# Exosome proteins in imatinib-resistant versus imatinib-sensitive human K562 leukemia cells

K562 cells are a BCR-ABL-positive human chronic myeloid leukemia line; imatinib blocks the BCR-ABL kinase. An imatinib-resistant subline was derived by prolonged culture of K562 in imatinib. Exosomes released by the resistant and parental cells were compared by label-free proteomics.

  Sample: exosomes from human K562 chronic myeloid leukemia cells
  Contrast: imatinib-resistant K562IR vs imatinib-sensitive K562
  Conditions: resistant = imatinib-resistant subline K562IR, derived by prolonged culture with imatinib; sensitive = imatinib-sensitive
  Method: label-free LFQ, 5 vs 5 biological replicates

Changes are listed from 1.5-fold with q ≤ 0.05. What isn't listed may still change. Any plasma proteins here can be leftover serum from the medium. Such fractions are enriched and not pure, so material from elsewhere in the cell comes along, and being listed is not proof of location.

Of 1300 proteins tested, 11 were higher and 4 lower in “resistant” than in “sensitive”.

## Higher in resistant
CHMP4A: 4.7×, 5/5 agree, q=0.04; SDCBP: 3.6×, 5/5 agree, q=0.04; CHORDC1: 3.3×, 5/5 agree, q=0.04; CRKL: 2.9×, 5/5 agree, q=0.04; VPS4A: 2.4×, 5/5 agree, q=0.04.

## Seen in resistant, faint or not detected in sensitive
IFITM3/IFITM2: 5/5 replicates; ESAM: 4/5 replicates; MCAM: 5/5 replicates; CD36: 4/5 replicates; TMED10: 4/5 replicates; TPP1: 4/5 replicates.

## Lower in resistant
NTN1: 17×, 3/3 agree, q=0.04; COL15A1: 7.9×, 5/5 agree, q=0.04.

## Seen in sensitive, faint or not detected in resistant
FUCA2: 4/5 replicates; EGFL7: 4/5 replicates.

Several surface membrane proteins, namely IFITM3, MCAM (CD146), CD36 and ESAM, were detected only in exosomes from resistant cells. The ESCRT-associated proteins CHMP4A, VPS4A and syntenin were also higher, which points to a change in vesicle biogenesis or composition. Because the resistant line came from long-term selection, some differences may reflect changes acquired during that selection rather than resistance itself.